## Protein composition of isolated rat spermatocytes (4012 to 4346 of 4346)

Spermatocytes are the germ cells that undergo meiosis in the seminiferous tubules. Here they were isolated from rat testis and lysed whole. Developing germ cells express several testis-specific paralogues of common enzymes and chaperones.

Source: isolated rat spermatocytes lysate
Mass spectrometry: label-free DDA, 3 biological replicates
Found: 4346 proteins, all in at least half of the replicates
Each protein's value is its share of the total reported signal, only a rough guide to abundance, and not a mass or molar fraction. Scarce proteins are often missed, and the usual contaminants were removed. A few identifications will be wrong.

Gene	Description	Share (ppm)	Seen in
Gtf2f2	General transcription factor IIF subunit 2	1.9	3/3
Cenpc	Centromere protein C	1.9	3/3
Golga7	Golgin subfamily A member 7	1.9	2/3
Cxxc1	CXXC finger 1 (PHD domain)	1.9	3/3
Rab6b	RAB6B, member RAS oncogene family	1.8	2/3
Cenpt	Centromere protein T	1.8	3/3
Pacrg	Park2 co-regulated	1.8	3/3
Tpst1	Protein-tyrosine sulfotransferase 1	1.8	3/3
Cd34	CD34 antigen (Predicted)	1.8	3/3
Pomgnt1	Protein O-linked-mannose beta-1,2-N-acetylglucosaminyltransferase 1	1.8	3/3
Dmap1	DNA methyltransferase 1-associated protein 1	1.8	3/3
Spin1	Spindlin-1	1.8	3/3
Nle1	Nle1 protein	1.8	3/3
Mrps21	Mitochondrial ribosomal protein S21	1.8	3/3
Taf6l	TAF6-like RNA polymerase II, p300/CBP-associated factor (PCAF)-associated factor (Predicted)	1.8	3/3
LOC100360316	High mobility group nucleosomal binding domain 2	1.8	3/3
Pofut2	Protein O-fucosyltransferase 2	1.8	3/3
Ptbp3	Polypyrimidine tract-binding protein 3	1.8	3/3
Znf830	Zinc finger protein 830	1.8	3/3
Mrpl23	Large ribosomal subunit protein uL23m	1.8	3/3
Ncoa2	Nuclear receptor coactivator 2	1.8	3/3
Dgat1	O-acyltransferase	1.8	3/3
Psmg1	Down syndrome critical region homolog 2 (Human) (Predicted), isoform CRA_b	1.8	3/3
Lrch1	Leucine-rich repeats and calponin homology domain-containing 1	1.8	3/3
Rbfox2	RNA binding protein fox-1 homolog 2	1.8	3/3
Nucks1	Nuclear ubiquitous casein and cyclin-dependent kinase substrate 1	1.8	3/3
Prr27	Proline-rich 27	1.8	3/3
Tram1	Translocating chain-associated membrane protein 1	1.8	3/3
Ostf1	Osteoclast-stimulating factor 1	1.7	3/3
Nop16	NOP16 nucleolar protein homolog (Yeast)	1.7	3/3
Dpf2	Double PHD fingers 2	1.7	3/3
Naf1	H/ACA ribonucleoprotein complex non-core subunit NAF1	1.7	3/3
Map4k4	Mitogen-activated protein kinase kinase kinase kinase 4	1.7	3/3
Mbtd1	Mbt domain-containing 1	1.7	2/3
Timm8b	Mitochondrial import inner membrane translocase subunit Tim8 B	1.7	2/3
Ccnk	Ccnk protein	1.7	3/3
RGD1562229	Similar to human chromosome 2 open reading frame 73	1.7	3/3
Lsm14a	LSM14A mRNA-processing body assembly factor	1.7	3/3
Specc1l	Cytospin-A	1.7	3/3
Aurkc	Aurora kinase C	1.7	3/3
RGD1564420	WASH complex subunit 5	1.7	3/3
Zcchc11	Zinc finger CCHC-type-containing 11	1.7	3/3
Usp11	Ubiquitin carboxyl-terminal hydrolase 11	1.7	3/3
Isoc2b	Isochorismatase domain containing 2b	1.7	3/3
Rsl1d1l1	Ribosomal L1 domain-containing protein 1	1.7	3/3
Mettl16	Methyltransferase-like protein	1.7	3/3
Mark3	Non-specific serine/threonine protein kinase	1.7	3/3
Ccnh	Cyclin-H	1.7	3/3
Sbf1	SET-binding factor 1	1.7	3/3
Mrps18b	Mitochondrial ribosomal protein S18B	1.7	3/3
Plcg1	Phosphoinositide phospholipase C	1.7	3/3
Ppp1r12b	Protein phosphatase 1 regulatory subunit	1.6	3/3
Mrps30	Mitochondrial ribosomal protein S30	1.6	3/3
Ranbp9	RAN-binding protein 9	1.6	3/3
Slc4a2	Anion exchange protein 2	1.6	3/3
Kpna6	Importin subunit alpha	1.6	3/3
Tmco2	Transmembrane and coiled-coil domains 2	1.6	3/3
Pef1	Peflin	1.6	3/3
Tmem254	Transmembrane protein 254	1.6	2/3
Exosc4	Exosome component 4	1.6	3/3
Taf5l	Taf5l protein	1.6	3/3
Parp3		1.6	3/3
Nedd4l	Neural precursor cell-expressed, developmentally down-regulated 4-like, E3 ubiquitin protein ligase	1.6	2/3
Slc44a2	Choline transporter-like protein 2	1.6	2/3
Brd1	Bromodomain containing 1 (Predicted)	1.6	3/3
Cttn	Cortactin, isoform CRA_c	1.6	3/3
Exoc2	Exocyst complex component 2	1.6	3/3
Lsm6	RCG51654, isoform CRA_a	1.6	3/3
LOC100366231	X-linked lymphocyte-regulated 5C-like	1.6	3/3
Sugp1	SURP and G-patch domain-containing protein 1	1.6	3/3
Dmac2l	ATP synthase subunit s, mitochondrial	1.6	2/3
Trmt10c	Mitochondrial ribonuclease P protein 1	1.6	3/3
Fam20b	FAM20B, glycosaminoglycan xylosylkinase	1.6	3/3
Naa40	N(alpha)-acetyltransferase 40, NatD catalytic subunit	1.6	3/3
Pgap1	GPI inositol-deacylase	1.6	3/3
Fancd2	Fanconi anemia group D2 protein homolog	1.6	3/3
Zfp800	Zinc finger protein 800	1.5	3/3
Ccdc97	Coiled-coil domain-containing 97	1.5	3/3
Wdr43	WD repeat-containing protein 43	1.5	3/3
Clp1	Polyribonucleotide 5'-hydroxyl-kinase Clp1	1.5	3/3
Brd7	Bromodomain-containing 7	1.5	3/3
Kpna1	Importin subunit alpha-5	1.5	3/3
Aldoc	Fructose-bisphosphate aldolase	1.5	2/3
Zmiz2	Similar to D11Bwg0280e protein, isoform CRA_c	1.5	3/3
Txnl4a	Similar to DNA segment, Chr 18, Wayne State University 98, expressed (Predicted), isoform CRA_b	1.5	3/3
Accs	1-aminocyclopropane-1-carboxylate synthase homolog	1.5	3/3
Cd151	CD151 antigen	1.5	3/3
Epdr1	Mammalian ependymin-related protein 1	1.5	2/3
Ctsl	Procathepsin L	1.5	3/3
Rngtt	mRNA-capping enzyme	1.5	3/3
Slu7	Pre-mRNA-splicing factor SLU7	1.5	3/3
Sf3b6	Splicing factor 3B, subunit 6	1.5	3/3
Phf1	PHD finger protein 1	1.5	3/3
Smad4	Mothers against decapentaplegic homolog 4	1.5	2/3
Phax	Phosphorylated adapter RNA export protein	1.5	3/3
Uck1	Uridine kinase	1.5	3/3
Tssc4	U5 small nuclear ribonucleoprotein TSSC4	1.5	3/3
Maea	E3 ubiquitin-protein transferase MAEA	1.5	2/3
Gsdmd	Gasdermin D	1.5	3/3
Calcoco1	Calcium-binding and coiled-coil domain-containing protein 1	1.5	3/3
LOC100361265	RCG64283-like	1.5	2/3
Tnpo2	Transportin 2	1.5	3/3
Cnot4	CCR4-NOT transcription complex, subunit 4	1.5	3/3
Mthfd2	Methylenetetrahydrofolate dehydrogenase (NADP+-dependent) 2, methenyltetrahydrofolate cyclohydrolase	1.5	2/3
Smarcd3	RCG24403, isoform CRA_a	1.4	3/3
Polr2i	DNA-directed RNA polymerase subunit	1.4	3/3
Pgs1	Phosphatidylglycerophosphate synthase 1	1.4	3/3
Wrb	Tail-anchored protein insertion receptor WRB	1.4	3/3
Mios	Meiosis regulator for oocyte development	1.4	2/3
LOC361635	Similar to RIKEN cDNA 9030624J02	1.4	3/3
Araf	Serine/threonine-protein kinase A-Raf	1.4	3/3
Pias2	E3 SUMO-protein ligase PIAS2	1.4	2/3
Ngdn	Neuroguidin	1.4	2/3
Aldh1b1	Aldehyde dehydrogenase X, mitochondrial	1.4	2/3
Pkp2	Plakophilin-2	1.4	3/3
Kdm2a	F-box and leucine-rich repeat protein 11 (Predicted)	1.4	3/3
Tia1	RCG56007, isoform CRA_c	1.4	3/3
Dtna	Dystrobrevin	1.4	2/3
Mrpl43	Mitochondrial ribosomal protein L43	1.4	3/3
Polr3a	DNA-directed RNA polymerase subunit	1.4	3/3
Lmcd1	LIM and cysteine-rich domains 1	1.4	2/3
Ctps2	CTP synthase 2	1.4	3/3
B3gat3	Galactosylgalactosylxylosylprotein 3-beta-glucuronosyltransferase	1.4	3/3
Pes1	Pescadillo homolog	1.4	3/3
Hmgn2	Non-histone chromosomal protein HMG-17	1.4	3/3
Eif3k	Eukaryotic translation initiation factor 3 subunit K	1.4	3/3
Msrb3	Methionine sulfoxide reductase B3	1.4	2/3
Fbxo36	F-box only protein 36 (Predicted), isoform CRA_a	1.4	3/3
Stam2	Signal transducing adapter molecule 2	1.4	3/3
Ppp1r9a	Neurabin-1	1.4	3/3
LOC100910130	Family with sequence similarity 50, member A	1.4	3/3
Nfkb1	Nuclear factor NF-kappa-B p105 subunit	1.4	2/3
Pdlim7	PDZ and LIM domain protein 7	1.4	3/3
Ptdss1	Phosphatidylserine synthase 1	1.4	3/3
Lsm2	LSM2 homolog, U6 small nuclear RNA and mRNA degradation-associated	1.3	3/3
Klhdc4	Uncharacterized protein	1.3	3/3
Rbms2	RNA-binding motif, single stranded-interacting protein 2	1.3	3/3
Fahd1	Oxaloacetate tautomerase FAHD1, mitochondrial	1.3	3/3
Htatsf1	HIV TAT specific factor 1 (Predicted)	1.3	3/3
Dclk1	Serine/threonine-protein kinase DCLK1	1.3	2/3
Yipf5	Ac2-256	1.3	3/3
Stk11	Serine/threonine-protein kinase STK11	1.3	3/3
Nupr2	Nuclear protein 2, transcriptional regulator	1.3	3/3
Gripap1	GRIP1-associated protein 1	1.3	3/3
Yod1	Ubiquitin thioesterase OTU1	1.3	3/3
Mvb12a	Multivesicular body subunit 12A	1.3	3/3
Smad1	Mothers against decapentaplegic homolog	1.3	3/3
Prim2	DNA primase large subunit	1.3	3/3
Vkorc1l1	Vitamin K epoxide reductase complex subunit 1-like protein 1	1.3	3/3
Leng8	Leukocyte receptor cluster member 8	1.3	3/3
Mrpl33	Mitochondrial ribosomal protein L33	1.3	3/3
Ddx41	DEAD (Asp-Glu-Ala-Asp) box polypeptide 41	1.3	3/3
Ddx50	DExD-box helicase 50	1.3	3/3
Mrpl24	Large ribosomal subunit protein uL24m	1.3	3/3
Rps12l7	40S ribosomal protein S12	1.3	3/3
Sun2	Sad1 and UNC84 domain-containing 2	1.3	3/3
Xrn1	5'-3' exoribonuclease 1	1.3	3/3
Nsd2	Histone-lysine N-methyltransferase	1.2	3/3
Dock3	Dedicator of cyto-kinesis 3	1.2	3/3
Ccnb1	G2/mitotic-specific cyclin-B1	1.2	3/3
Ilkap	Integrin-linked kinase-associated serine/threonine phosphatase 2C	1.2	3/3
Fhl3	Four and a half LIM domains 3	1.2	3/3
Irf2bp1	Interferon regulatory factor 2 binding protein 1 (Predicted)	1.2	3/3
Zfp593	Zinc finger protein 593	1.2	3/3
Mrpl49	Large ribosomal subunit protein mL49	1.2	3/3
Naalad2	N-acetylated alpha-linked acidic dipeptidase 2	1.2	3/3
Entpd6	Ectonucleoside triphosphate diphosphohydrolase 6	1.2	3/3
Prps2	Ribose-phosphate pyrophosphokinase 2	1.2	3/3
Sep15	Selenoprotein 15	1.2	2/3
Peak1	Pseudopodium-enriched atypical kinase 1	1.2	3/3
Alg10b	Dol-P-Glc:Glc(2)Man(9)GlcNAc(2)-PP-Dol alpha-1,2-glucosyltransferase	1.2	3/3
Poglut1	Protein O-glucosyltransferase 1	1.2	2/3
Dera	Deoxyribose-phosphate aldolase	1.2	2/3
Smarca1	SWI/SNF-related, matrix-associated, actin-dependent regulator of chromatin, subfamily a, member 1	1.2	3/3
Toe1	Target of EGR1, member 1 (Nuclear) (Predicted), isoform CRA_e	1.2	3/3
Zfp94	Zinc finger protein 94	1.2	3/3
Pkn1	Serine/threonine-protein kinase N1	1.2	3/3
Leo1	RNA polymerase-associated protein LEO1	1.2	3/3
Atf7ip	Activating transcription factor 7-interacting protein	1.2	3/3
Ect2	Epithelial cell-transforming 2	1.2	3/3
Mrpl21	Mitochondrial ribosomal protein L21	1.2	3/3
Kctd18	Potassium channel tetramerization domain-containing 18	1.2	3/3
Larp4	La ribonucleoprotein 4	1.1	2/3
Epb41l5	Uncharacterized protein	1.1	3/3
Hccs	Cytochrome c heme lyase	1.1	3/3
Zfp819	Zinc finger protein 819	1.1	2/3
Ppie	Peptidyl-prolyl cis-trans isomerase E	1.1	3/3
Znf48	RCG39517, isoform CRA_a	1.1	3/3
Col6a2	Collagen type VI alpha 2 chain	1.1	3/3
Banf1	Barrier-to-autointegration factor	1.1	3/3
Mrpl50	Mitochondrial ribosomal protein L50	1.1	2/3
Gpsm1	G-protein signalling modulator 1 (AGS3-like, C. elegans), isoform CRA_c	1.1	3/3
Kif23	Kinesin-like protein	1.1	3/3
Akt1	RAC-alpha serine/threonine-protein kinase	1.1	3/3
Ift20	Hypothetical LOC287541 (Predicted), isoform CRA_c	1.1	2/3
Nub1	Negative regulator of ubiquitin-like proteins 1	1.1	3/3
Rbm26	RNA-binding motif protein 26	1.1	3/3
Tubg1	Tubulin gamma-1 chain	1.1	3/3
Aven	Apoptosis and caspase activation inhibitor	1.1	3/3
Pml	Promyelocytic leukemia	1.1	3/3
Ctc1	CST telomere replication complex component 1	1.1	3/3
Rbm7	Rbm7 protein	1.1	3/3
Rnf151	Ring finger protein 151	1.1	3/3
A0A0G2JWZ2	Amine oxidase	1.1	2/3
Prpf38b	Pre-mRNA-splicing factor 38B	1.1	3/3
Slc45a4	Solute carrier family 45, member 4	1.1	2/3
Iqcg	IQ domain-containing protein G	1.1	3/3
Arhgap35	Rho GTPase-activating protein 35	1.1	2/3
Pars2	Probable proline--tRNA ligase, mitochondrial	1.1	2/3
Lamc1	Laminin subunit gamma 1	1.1	3/3
Nfia	Nuclear factor 1 A-type	1.1	3/3
Ints7	Integrator complex subunit 7	1	3/3
Rap1a	Ras-related protein Rap-1A	1	2/3
LOC103692579	ATPase family, AAA domain containing 2B	1	2/3
Anp32e	Acidic leucine-rich nuclear phosphoprotein 32 family member E	1	3/3
Fnta	Protein farnesyltransferase/geranylgeranyltransferase type-1 subunit alpha	1	2/3
Rhog	Ras homolog family member G	1	3/3
Dpy19l1	Protein C-mannosyl-transferase DPY19L1	1	3/3
Hepacam	Uncharacterized protein	1	3/3
Eri3	ERI1 exoribonuclease family member 3	1	3/3
Fah	Fumarylacetoacetase	1	3/3
Sass6	SAS-6 centriolar assembly protein	1	3/3
Eif1b	Eukaryotic translation initiation factor 1B	1	3/3
Usp32	Ubiquitin-specific peptidase 32	0.99	3/3
Ptrh2	Peptidyl-tRNA hydrolase 2	0.99	3/3
Unk	Unkempt family zinc finger	0.99	3/3
Mrpl48	Mitochondrial ribosomal protein L48	0.98	3/3
Ppp6r3	Protein phosphatase 6, regulatory subunit 3	0.98	3/3
Mroh8	Maestro heat-like repeat family member 8	0.98	3/3
Nt5c1a	5'-nucleotidase, cytosolic IA	0.98	2/3
Cep295nl	CEP295 N-terminal-like	0.97	3/3
Evl	Ena/VASP-like protein	0.97	3/3
Ttc38	Tetratricopeptide repeat domain 38	0.96	2/3
Dnajc5	DnaJ (Hsp40) homolog, subfamily C, member 5, isoform CRA_a	0.96	2/3
Col4a2	Collagen type IV alpha 2 chain	0.96	2/3
Mrpl47	Mitochondrial ribosomal protein L47	0.96	3/3
Eci3	Enoyl-CoA delta isomerase 2, mitochondrial	0.94	3/3
Nsrp1	Nuclear speckle splicing regulatory protein 1	0.94	3/3
Pou5f2	POU domain, class 5, transcription factor 2	0.94	3/3
Ncapd3	Non-SMC condensin II complex, subunit D3	0.93	2/3
Nup37	Nucleoporin 37	0.93	3/3
Nifk	MKI67 FHA domain-interacting nucleolar phosphoprotein	0.92	3/3
Mapk13	Mitogen-activated protein kinase	0.92	3/3
Cdkn2aipnl	CDKN2AIP N-terminal-like protein	0.92	3/3
Irf2bpl	Probable E3 ubiquitin-protein ligase IRF2BPL	0.91	3/3
Rexo1	RNA exonuclease 1 homolog	0.91	3/3
Ctcf	CCCTC-binding factor, isoform CRA_a	0.91	2/3
Lmna	Lamin A, isoform CRA_b	0.91	2/3
Morf4l1	Mortality factor 4-like protein 1	0.9	3/3
Acbd5	Acyl-CoA-binding domain-containing protein 5	0.89	3/3
Rbmx2	RNA-binding motif protein, X-linked 2	0.89	3/3
Pak3	Serine/threonine-protein kinase PAK 3	0.88	3/3
Dnajb7	DnaJ heat shock protein family (Hsp40) member B7	0.88	3/3
Safb2	Uncharacterized protein	0.87	2/3
Eapp	E2F-associated phosphoprotein	0.87	3/3
RGD1561661	Ferritin	0.87	2/3
Wdr46	BING4 protein	0.86	3/3
Eed	Embryonic ectoderm development	0.85	3/3
Card6	Caspase recruitment domain family, member 6	0.85	3/3
Capza3	F-actin-capping protein subunit alpha-3	0.84	3/3
Dgcr14	DiGeorge syndrome critical region gene 14	0.84	3/3
Rpf2	Brix domain containing 1	0.84	3/3
Exnef	Exonuclease NEF-sp	0.84	3/3
Hs2st1	Heparan sulfate 2-O-sulfotransferase 1	0.83	2/3
Fmo5	Flavin-containing monooxygenase 5	0.83	2/3
Bcam	Basal cell adhesion molecule	0.83	2/3
Ddx18	RNA helicase	0.83	2/3
Vrk3	Vaccinia related kinase 3	0.83	3/3
Kif2a	Kinesin-like protein KIF2A	0.83	3/3
Smptb	Polypyrimidine tract-binding protein	0.82	2/3
Smap2	Small ArfGAP2	0.82	3/3
Sntb1	Syntrophin, basic 1 (Predicted)	0.81	3/3
Timm9	Mitochondrial import inner membrane translocase subunit Tim9	0.81	3/3
Palm2	Paralemmin 2	0.8	3/3
Letmd1	LETM1 domain-containing 1	0.8	3/3
Ctdspl2	CTD small phosphatase-like protein 2	0.8	2/3
Q64598	Histone H2A type 1-F	0.79	3/3
B3glct	Uncharacterized protein	0.79	3/3
Filip1l	Filamin A-interacting protein 1-like	0.78	3/3
Nedd8		0.78	3/3
Ptpn2	Tyrosine-protein phosphatase non-receptor type 2	0.78	3/3
Rsph6a	Radial spoke head 6 homolog A	0.78	3/3
Zgpat	Zinc finger CCCH-type with G patch domain-containing protein	0.77	3/3
LOC679087	Similar to swan	0.76	3/3
Hook3		0.76	2/3
Igf1r	Tyrosine-protein kinase receptor	0.74	3/3
Utp4	Cirrhosis, autosomal recessive 1A (Human)	0.72	2/3
Mapk14	Mitogen-activated protein kinase	0.72	2/3
A0A0G2K4H3	Uncharacterized protein	0.71	3/3
Srsf12	Serine and arginine-rich-splicing factor 12	0.7	3/3
Blvrb	Biliverdin reductase B	0.69	2/3
Mrpl53	39S ribosomal protein L53, mitochondrial	0.68	2/3
Rpa3	Replication protein A3	0.68	2/3
Ogfod3	2-oxoglutarate and iron-dependent oxygenase domain-containing protein 3	0.68	2/3
Reep2	Receptor expression-enhancing protein	0.68	2/3
Scaf8	Protein SCAF8	0.67	3/3
Cdh2	Cadherin-2	0.67	2/3
Mapre2	Microtubule-associated protein RP/EB family member 2	0.67	3/3
Gata4	Transcription factor GATA-4	0.66	2/3
Ehmt1	Euchromatic histone lysine methyltransferase 1	0.66	3/3
Ltv1	Protein LTV1 homolog	0.65	2/3
ifitm3	Interferon-induced transmembrane protein 3	0.65	2/3
Ivns1abp	Influenza virus NS1A binding protein (Predicted), isoform CRA_b	0.65	3/3
Trim2	Tripartite motif-containing protein 2	0.64	2/3
Smarcad1	SWI/SNF-related matrix-associated actin-dependent regulator of chromatin subfamily A containing DEAD/H box 1	0.64	2/3
Ptpn13	Protein tyrosine phosphatase, non-receptor type 13	0.63	2/3
Grsf1	G-rich RNA sequence-binding factor 1	0.63	2/3
Pxdn	Peroxidasin	0.59	2/3
Sumo3	Small ubiquitin-related modifier 3	0.59	2/3
RGD1309079	Similar to Ab2-095	0.59	2/3
Eif1	Eukaryotic translation initiation factor 1	0.58	3/3
Stk3	Serine/threonine kinase 3 (STE20 homolog, yeast)	0.58	2/3
Epb41l2	Erythrocyte membrane protein band 4.1-like 2	0.58	2/3
Zcchc8	Zinc finger CCHC-type-containing 8	0.56	2/3
Wdr75	WD repeat domain 75	0.56	3/3
Dnajc25	DnaJ homolog subfamily C member 25	0.56	2/3
Ppic	Peptidyl-prolyl cis-trans isomerase	0.54	2/3
Bysl	Bystin	0.53	2/3
Fam221b	Protein FAM221B	0.53	3/3
Pwp2	PWP2 periodic tryptophan protein homolog (yeast)	0.53	2/3
Pqbp1	Polyglutamine-binding protein 1	0.51	2/3
Palld	Palladin	0.51	2/3
Csk	Tyrosine-protein kinase CSK	0.51	2/3
Tle3	Transducin-like enhancer protein 3	0.5	2/3
Mfsd10	Major facilitator superfamily domain-containing 10	0.45	3/3
Noc2l	NOC2-like nucleolar-associated transcriptional repressor	0.43	2/3
Gpd1l	Glycerol-3-phosphate dehydrogenase	0.43	3/3
Nutm1	NUT midline carcinoma, family member 1	0.42	3/3
RGD1307554	Similar to CG16812-PA	0.4	2/3
Hist2h2ab	Histone H2A	0.32	2/3
Ncbp2	Nuclear cap-binding protein subunit 2	0.22	3/3
Lef1	Lymphoid enhancer binding factor 1, isoform CRA_a	0.21	2/3
RGD1564534	Similar to CHCHD4 protein	0.12	3/3
Fastkd2	FAST kinase domain-containing protein 2, mitochondrial	0.082	2/3
Ubtf	Nucleolar transcription factor 1	0.063	3/3